== PP_3364, histidine kinase in Pseudomonas putida ==

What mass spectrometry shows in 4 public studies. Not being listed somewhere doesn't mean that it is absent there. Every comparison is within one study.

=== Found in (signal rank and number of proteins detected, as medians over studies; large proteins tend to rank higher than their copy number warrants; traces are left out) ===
cultured cells  no. 1600 of 3700 (1 study)

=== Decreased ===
engineered Pseudomonas putida KT2440 strain grown in M9 minimal medium | L-malate added to D-alanine vs D-alanine alone | quantified only in alanine (n=3)
Pseudomonas putida KT2440 strain HGL0500 cultured in M9 glucose medium | isoprenol vs no isoprenol | 2.8× (n=3)
Pseudomonas putida KT2440 CRISPRi strains engineered for isoprenol production | CRISPRi PP_0812+PP_0813+PP_1317 vs control strain | 6.3× (n=3)